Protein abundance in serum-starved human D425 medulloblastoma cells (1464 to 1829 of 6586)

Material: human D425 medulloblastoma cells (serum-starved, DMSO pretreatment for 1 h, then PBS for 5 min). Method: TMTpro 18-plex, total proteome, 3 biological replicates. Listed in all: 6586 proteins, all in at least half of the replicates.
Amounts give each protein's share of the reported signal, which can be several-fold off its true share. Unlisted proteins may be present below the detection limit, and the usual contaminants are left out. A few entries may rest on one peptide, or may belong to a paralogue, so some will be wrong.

rank,symbol,protein,share (%)
1464,SETD3,Actin-histidine N-methyltransferase,0.012
1465,GDI1,Rab GDP dissociation inhibitor alpha,0.012
1466,MTPN,Myotrophin,0.012
1467,SIN3A,Paired amphipathic helix protein Sin3a,0.012
1468,LRPAP1,Alpha-2-macroglobulin receptor-associated protein,0.012
1469,CZIB,CXXC motif containing zinc binding protein,0.012
1470,CBX1,Chromobox protein homolog 1,0.012
1471,DIMT1,Dimethyladenosine transferase,0.012
1472,MRPS30,Large ribosomal subunit protein mL65,0.012
1473,TSN,Translin,0.012
1474,ATXN10,Ataxin-10,0.012
1475,NUP54,Nucleoporin p54,0.012
1476,CUL5,Cullin-5,0.012
1477,UBAP2,Ubiquitin-associated protein 2,0.012
1478,TRIP10,Cdc42-interacting protein 4,0.012
1479,SLC7A5,Large neutral amino acids transporter small subunit 1,0.012
1480,TMEM109,Voltage-gated monoatomic cation channel TMEM109,0.012
1481,SCAMP1,Secretory carrier-associated membrane protein 1,0.012
1482,ZNF512,Zinc finger protein 512,0.012
1483,MANF,Mesencephalic astrocyte-derived neurotrophic factor,0.012
1484,GNL2,Nucleolar GTP-binding protein 2,0.012
1485,NCOA5,Nuclear receptor coactivator 5,0.012
1486,H2AZ2,Histone H2A.V,0.012
1487,HNRNPLL,Heterogeneous nuclear ribonucleoprotein L-like,0.012
1488,UBE2V1,Ubiquitin-conjugating enzyme E2 variant 1,0.012
1489,SLC25A13,"Electrogenic aspartate/glutamate antiporter SLC25A13, mitochondrial",0.012
1490,MIA2,Melanoma inhibitory activity protein 2,0.012
1491,CFDP1,Craniofacial development protein 1,0.012
1492,PDE12,"2',5'-phosphodiesterase 12",0.012
1493,KNOP1,Lysine-rich nucleolar protein 1,0.012
1494,EPS15L1,Epidermal growth factor receptor substrate 15-like 1,0.012
1495,DARS2,"Aspartate--tRNA ligase, mitochondrial",0.012
1496,RAB3GAP2,Rab3 GTPase-activating protein non-catalytic subunit,0.012
1497,TRAPPC3,Trafficking protein particle complex subunit 3,0.012
1498,UBXN7,UBX domain-containing protein 7,0.012
1499,CARHSP1,Calcium-regulated heat-stable protein 1,0.012
1500,CHMP1B,Charged multivesicular body protein 1b,0.012
1501,CBR4,3-oxoacyl-[acyl-carrier-protein] reductase,0.012
1502,ELAC2,Zinc phosphodiesterase ELAC protein 2,0.012
1503,SACM1L,Phosphatidylinositol-3-phosphatase SAC1,0.012
1504,FOXK1,Forkhead box protein K1,0.012
1505,ASCC3,Activating signal cointegrator 1 complex subunit 3,0.012
1506,RCVRN,Recoverin,0.012
1507,WASHC2A,WASH complex subunit 2A,0.012
1508,PGRMC1,Membrane-associated progesterone receptor component 1,0.012
1509,EIF2D,Eukaryotic translation initiation factor 2D,0.012
1510,GOLIM4,Golgi integral membrane protein 4,0.011
1511,CDC27,Cell division cycle protein 27 homolog,0.011
1512,RBBP4,Histone-binding protein RBBP4,0.011
1513,XPNPEP1,Xaa-Pro aminopeptidase 1,0.011
1514,CWC15,Spliceosome-associated protein CWC15 homolog,0.011
1515,NOC2L,Nucleolar complex protein 2 homolog,0.011
1516,AP3M1,AP-3 complex subunit mu-1,0.011
1517,DNAAF5,Dynein axonemal assembly factor 5,0.011
1518,MRPL16,Large ribosomal subunit protein uL16m,0.011
1519,GOLGA3,Golgin subfamily A member 3,0.011
1520,CHD7,Chromodomain-helicase-DNA-binding protein 7,0.011
1521,MRPS2,Small ribosomal subunit protein uS2m,0.011
1522,SLC25A11,Mitochondrial 2-oxoglutarate/malate carrier protein,0.011
1523,FKBP9,Peptidyl-prolyl cis-trans isomerase FKBP9,0.011
1524,RAE1,mRNA export factor RAE1,0.011
1525,U2AF1,Splicing factor U2AF 35 kDa subunit,0.011
1526,APPL1,DCC-interacting protein 13-alpha,0.011
1527,TMOD3,Tropomodulin-3,0.011
1528,VAPB,Vesicle-associated membrane protein-associated protein B/C,0.011
1529,MAP1S,Microtubule-associated protein 1S,0.011
1530,SMARCA1,SWI/SNF-related matrix-associated actin-dependent regulator of chromatin subfamily A member 1,0.011
1531,DCAF13,DDB1- and CUL4-associated factor 13,0.011
1532,RAB35,Ras-related protein Rab-35,0.011
1533,ACBD3,Golgi resident protein GCP60,0.011
1534,NUP58,Nucleoporin p58/p45,0.011
1535,DAP3,Small ribosomal subunit protein mS29,0.011
1536,CAT,Catalase,0.011
1537,PPP2R2A,Serine/threonine-protein phosphatase 2A 55 kDa regulatory subunit B alpha isoform,0.011
1538,DRG2,Developmentally-regulated GTP-binding protein 2,0.011
1539,POLA1,DNA polymerase alpha catalytic subunit,0.011
1540,TWF2,Twinfilin-2,0.011
1541,UTP18,U3 small nucleolar RNA-associated protein 18 homolog,0.011
1542,HYPK,Huntingtin-interacting protein K,0.011
1543,AP1M1,AP-1 complex subunit mu-1,0.011
1544,RPS29,Small ribosomal subunit protein uS14,0.011
1545,ANK2,Ankyrin-2,0.011
1546,STXBP3,Syntaxin-binding protein 3,0.011
1547,RAVER1,Ribonucleoprotein PTB-binding 1,0.011
1548,STRBP,Spermatid perinuclear RNA-binding protein,0.011
1549,LRRC40,Leucine-rich repeat-containing protein 40,0.011
1550,USP15,Ubiquitin carboxyl-terminal hydrolase 15,0.011
1551,UCHL5,Ubiquitin carboxyl-terminal hydrolase isozyme L5,0.011
1552,MTOR,Serine/threonine-protein kinase mTOR,0.011
1553,PWP1,Periodic tryptophan protein 1 homolog,0.011
1554,MPHOSPH6,M-phase phosphoprotein 6,0.011
1555,PPM1A,Protein phosphatase 1A,0.011
1556,PRRC2B,Protein PRRC2B,0.011
1557,ROCK1,Rho-associated protein kinase 1,0.011
1558,CD47,Leukocyte surface antigen CD47,0.011
1559,POLR2E,"DNA-directed RNA polymerases I, II, and III subunit RPABC1",0.011
1560,PTPRF,Receptor-type tyrosine-protein phosphatase F,0.011
1561,RNPEP,Aminopeptidase B,0.011
1562,ZC3H4,Zinc finger CCCH domain-containing protein 4,0.011
1563,NDUFB9,NADH dehydrogenase [ubiquinone] 1 beta subcomplex subunit 9,0.011
1564,ADD1,Alpha-adducin,0.011
1565,DDX56,Probable ATP-dependent RNA helicase DDX56,0.011
1566,VPS4A,Vacuolar protein sorting-associated protein 4A,0.011
1567,VPS26B,Vacuolar protein sorting-associated protein 26B,0.011
1568,SLC25A10,Mitochondrial dicarboxylate carrier,0.011
1569,PYCR2,Pyrroline-5-carboxylate reductase 2,0.011
1570,MRPS16,Small ribosomal subunit protein bS16m,0.011
1571,DHX37,Probable ATP-dependent RNA helicase DHX37,0.011
1572,APLP2,Amyloid beta precursor like protein 2,0.011
1573,MRPL43,Large ribosomal subunit protein mL43,0.011
1574,WDR44,WD repeat-containing protein 44,0.011
1575,SEC22B,Vesicle-trafficking protein SEC22b,0.011
1576,ADO,2-aminoethanethiol dioxygenase,0.011
1577,KLC2,Kinesin light chain 2,0.011
1578,POLD1,DNA polymerase delta catalytic subunit,0.011
1579,COA7,Cytochrome c oxidase assembly factor 7,0.011
1580,NCBP2,Nuclear cap-binding protein subunit 2,0.011
1581,POLR1G,DNA-directed RNA polymerase I subunit RPA34,0.011
1582,MRPL50,Large ribosomal subunit protein mL50,0.011
1583,IDH3B,"Isocitrate dehydrogenase [NAD] subunit beta, mitochondrial",0.011
1584,TIMM50,Mitochondrial import inner membrane translocase subunit TIM50,0.011
1585,H2AC21,Histone H2A type 2-B,0.011
1586,GOLGA2,Golgin subfamily A member 2,0.011
1587,VWA8,von Willebrand factor A domain-containing protein 8,0.011
1588,TNKS1BP1,182 kDa tankyrase-1-binding protein,0.011
1589,RPL37A,Large ribosomal subunit protein eL43,0.011
1590,ACOX1,Peroxisomal acyl-coenzyme A oxidase 1,0.011
1591,POLR3A,DNA-directed RNA polymerase III subunit RPC1,0.011
1592,BDH2,Dehydrogenase/reductase SDR family member 6,0.011
1593,LIMCH1,LIM and calponin homology domains-containing protein 1,0.011
1594,TXNL1,Thioredoxin-like protein 1,0.011
1595,UTP6,U3 small nucleolar RNA-associated protein 6 homolog,0.011
1596,DDI2,Protein DDI1 homolog 2,0.011
1597,AKT2,RAC-beta serine/threonine-protein kinase,0.011
1598,TBC1D15,TBC1 domain family member 15,0.011
1599,NHERF1,Na(+)/H(+) exchange regulatory cofactor NHE-RF1,0.011
1600,CA12,Carbonic anhydrase 12,0.011
1601,SCARB1,Scavenger receptor class B member 1,0.011
1602,BAZ2A,Bromodomain adjacent to zinc finger domain protein 2A,0.011
1603,ELOC,Elongin-C,0.011
1604,RPA2,Replication protein A 32 kDa subunit,0.011
1605,GALK1,Galactokinase,0.011
1606,NRAS,GTPase NRas,0.011
1607,SEH1L,Nucleoporin SEH1,0.011
1608,LASP1,LIM and SH3 domain protein 1,0.011
1609,SNRPG,Small nuclear ribonucleoprotein G,0.011
1610,SEC61A1,Protein transport protein Sec61 subunit alpha isoform 1,0.011
1611,CD151,CD151 antigen,0.011
1612,TWF1,Twinfilin-1,0.011
1613,MAD1L1,Mitotic spindle assembly checkpoint protein MAD1,0.011
1614,HIRIP3,HIRA-interacting protein 3,0.011
1615,SMU1,WD40 repeat-containing protein SMU1,0.011
1616,SNU13,NHP2-like protein 1,0.011
1617,CHD1,Chromodomain-helicase-DNA-binding protein 1,0.011
1618,CYC1,"Cytochrome c1, heme protein, mitochondrial",0.011
1619,MRPS27,Small ribosomal subunit protein mS27,0.011
1620,EIF4A2,Eukaryotic initiation factor 4A-II,0.011
1621,CNPY3,Protein canopy homolog 3,0.01
1622,UBE4B,Ubiquitin conjugation factor E4 B,0.01
1623,DIAPH2,Protein diaphanous homolog 2,0.01
1624,RBBP6,E3 ubiquitin-protein ligase RBBP6,0.01
1625,VDAC3,Non-selective voltage-gated ion channel VDAC3,0.01
1626,RRP8,Ribosomal RNA-processing protein 8,0.01
1627,CADM1,Cell adhesion molecule 1,0.01
1628,PPP1R12A,Protein phosphatase 1 regulatory subunit 12A,0.01
1629,HINT1,Adenosine 5'-monophosphoramidase HINT1,0.01
1630,NEMF,Ribosome quality control complex subunit NEMF,0.01
1631,RTN3,Reticulon-3,0.01
1632,XPOT,Exportin-T,0.01
1633,MYL4,Myosin light chain 4,0.01
1634,HSPA14,Heat shock 70 kDa protein 14,0.01
1635,PIN4,Peptidyl-prolyl cis-trans isomerase NIMA-interacting 4,0.01
1636,SNX12,Sorting nexin-12,0.01
1637,PIN1,Peptidyl-prolyl cis-trans isomerase NIMA-interacting 1,0.01
1638,AKAP12,A-kinase anchor protein 12,0.01
1639,RNASEH2B,Ribonuclease H2 subunit B,0.01
1640,STAG2,Cohesin subunit SA-2,0.01
1641,HECTD1,E3 ubiquitin-protein ligase HECTD1,0.01
1642,RAP1GDS1,Rap1 GTPase-GDP dissociation stimulator 1,0.01
1643,KIF2A,Kinesin-like protein KIF2A,0.01
1644,MAP2K1,Dual specificity mitogen-activated protein kinase kinase 1,0.01
1645,TIMM21,Mitochondrial import inner membrane translocase subunit Tim21,0.01
1646,CSTB,Cystatin-B,0.01
1647,FLII,Protein flightless-1 homolog,0.01
1648,ASPH,Aspartyl/asparaginyl beta-hydroxylase,0.01
1649,CUL3,Cullin-3,0.01
1650,HSDL2,Hydroxysteroid dehydrogenase-like protein 2,0.01
1651,HACD3,Very-long-chain (3R)-3-hydroxyacyl-CoA dehydratase 3,0.01
1652,PTPN23,Tyrosine-protein phosphatase non-receptor type 23,0.01
1653,EIF4EBP1,Eukaryotic translation initiation factor 4E-binding protein 1,0.01
1654,GBE1,"1,4-alpha-glucan-branching enzyme",0.01
1655,NCDN,Neurochondrin,0.01
1656,PMFBP1,Polyamine-modulated factor 1-binding protein 1,0.01
1657,MRPL45,Large ribosomal subunit protein mL45,0.01
1658,TP53I3,Quinone oxidoreductase PIG3,0.01
1659,DDX55,ATP-dependent RNA helicase DDX55,0.01
1660,RAB5C,Ras-related protein Rab-5C,0.01
1661,GYS1,"Glycogen [starch] synthase, muscle",0.01
1662,TTF2,Transcription termination factor 2,0.01
1663,HMBS,Porphobilinogen deaminase,0.01
1664,HSPBP1,Hsp70-binding protein 1,0.01
1665,NAA25,"N-alpha-acetyltransferase 25, NatB auxiliary subunit",0.01
1666,YBX3,Y-box-binding protein 3,0.01
1667,TBC1D5,TBC1 domain family member 5,0.0099
1668,INTS13,Integrator complex subunit 13,0.0099
1669,AHNAK,Neuroblast differentiation-associated protein AHNAK,0.0099
1670,DDRGK1,DDRGK domain-containing protein 1,0.0099
1671,DDAH1,"N(G),N(G)-dimethylarginine dimethylaminohydrolase 1",0.0099
1672,AP1G1,AP-1 complex subunit gamma-1,0.0099
1673,PABPN1,Polyadenylate-binding protein 2,0.0099
1674,EXOC4,Exocyst complex component 4,0.0099
1675,CPNE3,Copine-3,0.0099
1676,YARS2,"Tyrosine--tRNA ligase, mitochondrial",0.0099
1677,TM9SF4,Transmembrane 9 superfamily member 4,0.0099
1678,QTRT1,Queuine tRNA-ribosyltransferase catalytic subunit 1,0.0099
1679,DCAF1,DDB1- and CUL4-associated factor 1,0.0099
1680,RRP15,RRP15-like protein,0.0099
1681,CRKL,Crk-like protein,0.0099
1682,UBQLN2,Ubiquilin-2,0.0099
1683,EXOSC9,Exosome complex component RRP45,0.0099
1684,PSMA6,Proteasome subunit alpha type-6,0.0099
1685,TECR,Very-long-chain enoyl-CoA reductase,0.0099
1686,SNX1,Sorting nexin-1,0.0098
1687,PLCB3,"1-phosphatidylinositol 4,5-bisphosphate phosphodiesterase beta-3",0.0098
1688,CLPTM1,Putative lipid scramblase CLPTM1,0.0098
1689,XPO7,Exportin-7,0.0098
1690,RBBP9,Serine hydrolase RBBP9,0.0098
1691,PGRMC2,Membrane-associated progesterone receptor component 2,0.0098
1692,ZNF516,Zinc finger protein 516,0.0098
1693,CTH,Cystathionine gamma-lyase,0.0098
1694,TP53BP2,Apoptosis-stimulating of p53 protein 2,0.0098
1695,EARS2,"Nondiscriminating glutamyl-tRNA synthetase EARS2, mitochondrial",0.0098
1696,POLR3B,DNA-directed RNA polymerase III subunit RPC2,0.0098
1697,AASS,"Alpha-aminoadipic semialdehyde synthase, mitochondrial",0.0098
1698,NOL8,Nucleolar protein 8,0.0098
1699,FDXR,"NADPH:adrenodoxin oxidoreductase, mitochondrial",0.0098
1700,BAIAP2,BAR/IMD domain-containing adapter protein 2,0.0098
1701,ETFB,Electron transfer flavoprotein subunit beta,0.0098
1702,ACTR1A,Alpha-centractin,0.0098
1703,NES,Nestin,0.0098
1704,ISYNA1,Inositol-3-phosphate synthase 1,0.0098
1705,SURF6,Surfeit locus protein 6,0.0097
1706,DDX50,ATP-dependent RNA helicase DDX50,0.0097
1707,GFPT1,Glutamine--fructose-6-phosphate aminotransferase [isomerizing] 1,0.0097
1708,LNPEP,Leucyl-cystinyl aminopeptidase,0.0097
1709,HMGCS1,"Hydroxymethylglutaryl-CoA synthase, cytoplasmic",0.0097
1710,JPT1,Jupiter microtubule associated homolog 1,0.0097
1711,RPS6KA4,Ribosomal protein S6 kinase alpha-4,0.0097
1712,H2BC26,Histone H2B type 3-B,0.0097
1713,NDUFA12,NADH dehydrogenase [ubiquinone] 1 alpha subcomplex subunit 12,0.0097
1714,GAPVD1,GTPase-activating protein and VPS9 domain-containing protein 1,0.0097
1715,PARD3,Partitioning defective 3 homolog,0.0097
1716,STX3,Syntaxin-3,0.0097
1717,XIAP,E3 ubiquitin-protein ligase XIAP,0.0097
1718,GET3,ATPase GET3,0.0097
1719,HIP1,Huntingtin-interacting protein 1,0.0097
1720,GTF3C3,General transcription factor 3C polypeptide 3,0.0097
1721,SPATS2L,SPATS2-like protein,0.0097
1722,SCAF8,SR-related and CTD-associated factor 8,0.0097
1723,NOL7,U3 small nucleolar RNA-associated protein NOL7,0.0097
1724,LARP4B,La-related protein 4B,0.0097
1725,PRP4K,Serine/threonine-protein kinase PRP4 homolog,0.0097
1726,CCDC9,Coiled-coil domain-containing protein 9,0.0096
1727,DOCK7,Dedicator of cytokinesis protein 7,0.0096
1728,AK3,"GTP:AMP phosphotransferase AK3, mitochondrial",0.0096
1729,PPME1,Protein phosphatase methylesterase 1,0.0096
1730,FMR1,Fragile X messenger ribonucleoprotein 1,0.0096
1731,UBFD1,Ubiquitin domain-containing protein UBFD1,0.0096
1732,TIAL1,Nucleolysin TIAR,0.0096
1733,ALDH6A1,"Methylmalonate-semialdehyde/malonate-semialdehyde dehydrogenase [acylating], mitochondrial",0.0096
1734,HEXIM1,Protein HEXIM1,0.0096
1735,ACAT2,"Acetyl-CoA acetyltransferase, cytosolic",0.0095
1736,GINS4,DNA replication complex GINS protein SLD5,0.0095
1737,SUGP1,SURP and G-patch domain-containing protein 1,0.0095
1738,NELFE,Negative elongation factor E,0.0095
1739,SKIC3,Superkiller complex protein 3,0.0095
1740,ASS1,Argininosuccinate synthase,0.0095
1741,NDUFA10,"NADH dehydrogenase [ubiquinone] 1 alpha subcomplex subunit 10, mitochondrial",0.0095
1742,PUM1,Pumilio homolog 1,0.0095
1743,MTMR1,Phosphatidylinositol-3-phosphate phosphatase MTMR1,0.0095
1744,SNX27,Sorting nexin-27,0.0095
1745,PWP2,Periodic tryptophan protein 2 homolog,0.0095
1746,STAMBP,STAM-binding protein,0.0095
1747,PPP1R9B,Neurabin-2,0.0094
1748,DNASE2,Deoxyribonuclease-2-alpha,0.0094
1749,BCR,Breakpoint cluster region protein,0.0094
1750,CMAS,N-acylneuraminate cytidylyltransferase,0.0094
1751,GIT1,ARF GTPase-activating protein GIT1,0.0094
1752,CENPV,Centromere protein V,0.0094
1753,SOAT1,Sterol O-acyltransferase 1,0.0094
1754,PM20D2,Xaa-Arg dipeptidase,0.0094
1755,RANBP3,Ran-binding protein 3,0.0094
1756,G6PD,Glucose-6-phosphate 1-dehydrogenase,0.0094
1757,QNG1,Queuosine 5'-phosphate N-glycosylase/hydrolase,0.0094
1758,LSM12,Protein LSM12,0.0094
1759,NAE1,NEDD8-activating enzyme E1 regulatory subunit,0.0094
1760,DOCK1,Dedicator of cytokinesis protein 1,0.0094
1761,LIN7C,Protein lin-7 homolog C,0.0093
1762,PGM1,Phosphoglucomutase-1,0.0093
1763,GPATCH8,G patch domain-containing protein 8,0.0093
1764,SBNO1,Protein strawberry notch homolog 1,0.0093
1765,ACTR2,Actin-related protein 2,0.0093
1766,IRGQ,Immunity-related GTPase family Q protein,0.0093
1767,PSMD10,26S proteasome non-ATPase regulatory subunit 10,0.0093
1768,SARM1,NAD(+) hydrolase SARM1,0.0093
1769,SNUPN,Snurportin-1,0.0093
1770,ARAP1,"Arf-GAP with Rho-GAP domain, ANK repeat and PH domain-containing protein 1",0.0093
1771,AQR,RNA helicase aquarius,0.0093
1772,CWC22,Pre-mRNA-splicing factor CWC22 homolog,0.0093
1773,DYNLL2,"Dynein light chain 2, cytoplasmic",0.0093
1774,RAB3GAP1,Rab3 GTPase-activating protein catalytic subunit,0.0093
1775,EMC2,ER membrane protein complex subunit 2,0.0093
1776,GORASP2,Golgi reassembly-stacking protein 2,0.0093
1777,EIF2B2,Translation initiation factor eIF2B subunit beta,0.0093
1778,WDR82,WD repeat-containing protein 82,0.0093
1779,HM13,Signal peptide peptidase,0.0092
1780,WIPF2,WAS/WASL-interacting protein family member 2,0.0092
1781,REXO4,RNA exonuclease 4,0.0092
1782,ADRM1,Proteasomal ubiquitin receptor ADRM1,0.0092
1783,SNX5,Sorting nexin-5,0.0092
1784,UBE4A,Ubiquitin conjugation factor E4 A,0.0092
1785,PPFIA1,Liprin-alpha-1,0.0092
1786,TSR2,Pre-rRNA-processing protein TSR2 homolog,0.0092
1787,SRPRB,Signal recognition particle receptor subunit beta,0.0092
1788,EXOSC5,Exosome complex component RRP46,0.0092
1789,AKR7A2,Aflatoxin B1 aldehyde reductase member 2,0.0092
1790,WRNIP1,ATPase WRNIP1,0.0092
1791,MAP1A,Microtubule-associated protein 1A,0.0091
1792,DUS3L,tRNA-dihydrouridine(47) synthase [NAD(P)(+)]-like,0.0091
1793,MEPCE,7SK snRNA methylphosphate capping enzyme,0.0091
1794,TRRAP,Transformation/transcription domain-associated protein,0.0091
1795,WDHD1,WD repeat and HMG-box DNA-binding protein 1,0.0091
1796,SDAD1,Protein SDA1 homolog,0.0091
1797,RNF214,RING finger protein 214,0.0091
1798,RPF2,Ribosome production factor 2 homolog,0.0091
1799,NUCKS1,Nuclear ubiquitous casein and cyclin-dependent kinase substrate 1,0.0091
1800,RCL1,RNA 3'-terminal phosphate cyclase-like protein,0.0091
1801,JAM3,Junctional adhesion molecule C,0.0091
1802,ATG3,Ubiquitin-like-conjugating enzyme ATG3,0.009
1803,MYO18A,Unconventional myosin-XVIIIa,0.009
1804,TRIP12,E3 ubiquitin-protein ligase TRIP12,0.009
1805,POLR3C,DNA-directed RNA polymerase III subunit RPC3,0.009
1806,CMBL,Carboxymethylenebutenolidase homolog,0.009
1807,MRPL21,Large ribosomal subunit protein bL21m,0.009
1808,ANAPC7,Anaphase-promoting complex subunit 7,0.009
1809,SNX9,Sorting nexin-9,0.009
1810,TFB2M,"Dimethyladenosine transferase 2, mitochondrial",0.009
1811,PNPO,Pyridoxine-5'-phosphate oxidase,0.009
1812,NBN,Nibrin,0.009
1813,CLMN,Calmin,0.009
1814,RBM15,RNA-binding protein 15,0.0089
1815,LANCL1,Glutathione S-transferase LANCL1,0.0089
1816,NDUFA7,NADH dehydrogenase [ubiquinone] 1 alpha subcomplex subunit 7,0.0089
1817,MAGEA10,Melanoma-associated antigen 10,0.0089
1818,ANXA7,Annexin A7,0.0089
1819,BRD3,Bromodomain-containing protein 3,0.0089
1820,PSMD9,26S proteasome non-ATPase regulatory subunit 9,0.0089
1821,KDM1A,Lysine-specific histone demethylase 1A,0.0089
1822,ERCC6L,DNA excision repair protein ERCC-6-like,0.0089
1823,CLPB,Mitochondrial disaggregase,0.0089
1824,GIPC1,PDZ domain-containing protein GIPC1,0.0089
1825,SPCS3,Signal peptidase complex subunit 3,0.0089
1826,EHMT1,Histone-lysine N-methyltransferase EHMT1,0.0089
1827,USP36,Ubiquitin carboxyl-terminal hydrolase 36,0.0089
1828,LMOD1,Leiomodin-1,0.0089
1829,QTRT2,Queuine tRNA-ribosyltransferase accessory subunit 2,0.0089